# Proteins in Mag-Net-captured plasma particles of Zucker diabetic fatty rats [1-233 of 5829]

Membrane-associated particles were captured from the blood plasma of Zucker diabetic fatty (ZDF) rats and analysed by data-independent acquisition mass spectrometry. ZDF rats carry a leptin receptor defect, become obese and develop type 2 diabetes. Mag-Net uses strong anion-exchange magnetic beads to collect a mixed population of membrane-bound particles from plasma, such as extracellular vesicles, along with co-captured lipoproteins and adherent plasma proteins.

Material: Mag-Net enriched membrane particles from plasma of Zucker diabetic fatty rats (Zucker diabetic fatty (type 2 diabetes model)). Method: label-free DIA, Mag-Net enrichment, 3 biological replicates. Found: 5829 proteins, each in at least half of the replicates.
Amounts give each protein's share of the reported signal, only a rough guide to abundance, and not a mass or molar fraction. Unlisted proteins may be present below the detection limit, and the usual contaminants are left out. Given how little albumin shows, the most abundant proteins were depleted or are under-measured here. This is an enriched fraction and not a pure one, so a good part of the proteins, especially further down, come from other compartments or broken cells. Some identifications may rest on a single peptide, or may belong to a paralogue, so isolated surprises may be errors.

gene	abundance (%)	usual location
Apoe	6.7	secreted and extracellular space
A1i3	6.6	secreted
C4	3.2	secreted and cell surface
Apoa1	2.7	secreted
Apoc1	2.3	secreted
Fn1	2.2	secreted and extracellular space
F10	2	secreted
Proz	1.7	
C4bpa	1.7	secreted
Ambp	1.7	secreted and endoplasmic reticulum
Itih2	1.6	
Thbs1	1.4	
Itih1	1.4	
Serpina10	1.4	secreted
Tubb4b	1.3	cytoplasm and cytoskeleton
F9	1.3	secreted
Apoa2	1.2	secreted
P20762	0.93	
Serpind1	0.92	
F2	0.92	
Kng1	0.91	secreted and extracellular space
Vtn	0.9	
Fga	0.87	secreted
A1m	0.8	secreted
Myh9	0.77	cytoplasm and cytoskeleton
C1s	0.75	secreted and cell surface
C4b	0.74	
C3	0.66	secreted and cell surface
Apoa4	0.64	secreted
Apoc2	0.64	secreted
F5	0.63	
Alb	0.62	secreted
Flna	0.61	
Pf4	0.59	secreted
Gpx3	0.58	secreted
Itih3	0.55	secreted
Fgb	0.55	secreted
Tuba4a	0.55	cytoplasm and cytoskeleton
Serping1	0.53	secreted
Fgg	0.51	secreted
Hrg	0.5	secreted
Clu	0.5	secreted and nucleus
Myl6	0.49	
Tubb1	0.49	
Ube2o	0.47	
Tpm4	0.43	cytoplasm and cytoskeleton
LOC100911413	0.41	
Apoc4	0.41	secreted
Pros1	0.36	secreted
Apob	0.34	cytoplasm and secreted
Proc	0.31	secreted and Golgi
Cpn2	0.31	
Tpm3	0.31	cytoplasm and cytoskeleton
Itgb3	0.3	cell membrane and cell projection
Ywhae	0.3	nucleus and cytoplasm
Serpina1	0.29	secreted
Tln1	0.29	
Rap1b	0.28	cell membrane and cytoplasm
Mug1	0.27	secreted
Lum	0.23	secreted and extracellular space
Gp1bb	0.23	membrane
Pon1	0.23	secreted and extracellular space
Gpld1	0.22	secreted
Calr	0.21	endoplasmic reticulum and cytoplasm
F7	0.2	secreted
Tmsb4x	0.19	cytoplasm and cytoskeleton
Tubb3	0.19	cytoplasm and cytoskeleton
Cp	0.19	secreted
Hspa5	0.19	endoplasmic reticulum and melanosome
Itga2b	0.18	
ENSRNOG00000064589	0.17	
Gp1ba	0.17	
Actn1	0.17	cytoplasm and cytoskeleton
Ahsg	0.17	secreted
Tubb2a	0.16	cytoplasm and cytoskeleton
Fgl2	0.16	
Hsp90b1	0.16	endoplasmic reticulum and sarcoplasmic reticulum lumen
Actb/Actg1	0.16	cytoplasm and cytoskeleton
Tuba1c	0.15	cytoplasm and cytoskeleton
Apoh	0.15	secreted
Cavin2	0.14	cytoplasm and cytosol
Calm1/Calm2/Calm3	0.14	cytoplasm and cytoskeleton
Rab27b	0.14	membrane and late endosome
Psma7	0.13	cytoplasm and nucleus
Psma4	0.13	cytoplasm and nucleus
Vdac2	0.13	mitochondrion and membrane
Ppbp	0.13	
Actbl2	0.13	
Plek	0.12	
Rlc-a	0.12	
Cd93	0.12	cell membrane
Capn2	0.12	cytoplasm and cell membrane
Crp	0.12	secreted
Gsn	0.12	secreted and cytoplasm
Tg	0.12	secreted
Rac1	0.12	cell membrane and melanosome
C9	0.12	secreted and target cell membrane
Sfn	0.11	
Hspa8	0.11	cytoplasm and melanosome
Ptpn11	0.11	cytoplasm
Psma1	0.11	cytoplasm and nucleus
Tf	0.11	secreted
Habp2	0.11	secreted
Atp5f1a	0.11	mitochondrion and cell membrane
Ywhah	0.1	cytoplasm
Bin2	0.1	cytoplasm and cell projection
Fermt3	0.1	
Pdia6	0.1	endoplasmic reticulum and cell membrane
Slc2a3	0.1	cell membrane and perikaryon
Gp5	0.1	membrane
Serpina4	0.1	
S100a4	0.1	secreted and nucleus
Cpamd8	0.098	
Slc25a5	0.098	mitochondrion and membrane
Ywhaq	0.097	cytoplasm
Vcl	0.095	cell membrane and cell junction
Timp3	0.094	secreted and extracellular space
Eif5a	0.094	cytoplasm and nucleus
Mmrn1	0.093	
Rtn4	0.093	endoplasmic reticulum and cell membrane
Ywhag	0.092	cytoplasm and cytosol
Psmb4	0.092	cytoplasm and nucleus
Cap1	0.09	cell membrane
Myh10	0.09	cell projection and lamellipodium
Eif2s3	0.089	cytoplasm and cytosol
C4bpb	0.089	secreted
Apon	0.089	
Gapdh	0.088	cytoplasm and cytosol
Apom	0.088	secreted
Cfl1	0.087	nucleus and cytoplasm
B2m	0.085	secreted
Ldha	0.085	cytoplasm
ENSRNOG00000065040	0.084	
Masp1	0.082	secreted
Tubb5	0.082	cytoplasm and cytoskeleton
Cd9	0.082	cell membrane and membrane
Vwf	0.081	secreted and extracellular space
Arhgap45	0.081	
Gc	0.08	secreted
P4hb	0.08	endoplasmic reticulum and melanosome
Flnc	0.079	cytoplasm and membrane
Ppia	0.079	cytoplasm and secreted
Ptges3	0.079	cytoplasm
Vcp	0.078	cytoplasm and cytosol
Treml1	0.077	
Capns1	0.076	cytoplasm and cell membrane
Igh-1a	0.076	
Igfals	0.076	secreted and extracellular space
Hsp90ab1	0.074	cytoplasm and melanosome
Ilk	0.074	cell junction and focal adhesion
Tagln2	0.073	
Rab1A	0.073	Golgi and endoplasmic reticulum
Stom	0.072	
Chga	0.072	cytoplasmic vesicle and secretory vesicle
Lims1	0.072	
Cttn	0.072	cytoplasm and cytoskeleton
Cd44	0.071	cell membrane and cell projection
Psma6	0.071	cytoplasm and nucleus
C1r	0.07	
Cpn1	0.07	secreted and extracellular space
Uri1	0.07	
Itih4	0.07	
Psma2	0.069	cytoplasm and nucleus
Psmb1	0.069	cytoplasm and nucleus
Rab11b	0.068	recycling endosome membrane and cytoplasmic vesicle
Psma3	0.068	cytoplasm and nucleus
Plg	0.068	secreted
Spp2	0.068	secreted
C5	0.067	secreted and target cell membrane
Gp9	0.066	
Pla2g4a	0.065	cytoplasm and Golgi
Rasgrp2	0.065	cytoplasm and cytosol
Ywhaz	0.065	cytoplasm and melanosome
Calu	0.064	endoplasmic reticulum and Golgi
Eef1b2	0.063	
Atp5f1b	0.063	mitochondrion
Atp2a2	0.063	endoplasmic reticulum and sarcoplasmic reticulum membrane
Arpc4	0.061	
Eef1g	0.061	
Mylk3/Mylk2	0.061	cytoplasm
Pla2g2a	0.061	secreted and cell membrane
Skap2	0.06	cytoplasm
F13a1	0.059	cytoplasm and secreted
Gnai2	0.059	cytoplasm and cell membrane
Tapbp	0.058	
Psmb2	0.057	cytoplasm and nucleus
Sptan1	0.057	cytoplasm and cytoskeleton
Rab14	0.057	recycling endosome and early endosome membrane
Tnc	0.057	
Hsp90aa1	0.056	nucleus and cytoplasm
Pdia3	0.055	endoplasmic reticulum and melanosome
Cltc	0.055	cytoplasmic vesicle membrane and membrane
Dpt	0.055	
Tuba8	0.054	cytoplasm and cytoskeleton
Pfn1	0.053	cytoplasm and cytoskeleton
AABR07060872.1	0.053	
Ppp1r3d	0.052	
Tgfb1	0.051	secreted and extracellular space
Igg-2a	0.05	
Stx11	0.05	
Zyx	0.05	
Hpx	0.049	secreted
Atp2a3	0.049	endoplasmic reticulum and sarcoplasmic reticulum membrane
Q505I4	0.048	
Alox12	0.048	cytoplasm and cytosol
Sod2	0.047	mitochondrion
Rtn3	0.047	endoplasmic reticulum and Golgi
Rasa3	0.046	
Psma5	0.046	cytoplasm and nucleus
Cfhr2	0.046	
Vdac3	0.046	mitochondrion and membrane
Cd48	0.045	cell membrane and membrane raft
Tpm1	0.045	cytoplasm and cytoskeleton
Ttr	0.045	secreted
Hspe1	0.045	mitochondrion
Myl1	0.045	
Cdh1	0.045	cell junction and adherens junction
Pde5a	0.045	
Cald1	0.045	cytoplasm and cytoskeleton
Prkar2b	0.045	cytoplasm and cell membrane
Parvb	0.044	
Flnb	0.044	
Sptbn1	0.044	
Lcat	0.044	secreted
Rsu1	0.043	
Thbs4	0.043	endoplasmic reticulum and sarcoplasmic reticulum
Slc25a3	0.043	mitochondrion
Serpinc1	0.043	
Arpc5	0.043	cytoplasm and cytoskeleton
Canx	0.043	endoplasmic reticulum and mitochondrion
Eef1d	0.042	nucleus
AC098459.1	0.042	
ENSRNOG00000066892	0.042	

Apolipoproteins are prominent near the top, including E, A-I, C-I and A-II, and apolipoprotein B-100 is also present, consistent with co-capture of lipoprotein particles. Coagulation factors X and IX, protein Z and prothrombin also rank high. Platelet factor 4 and tubulin beta-1 indicate platelet-derived material.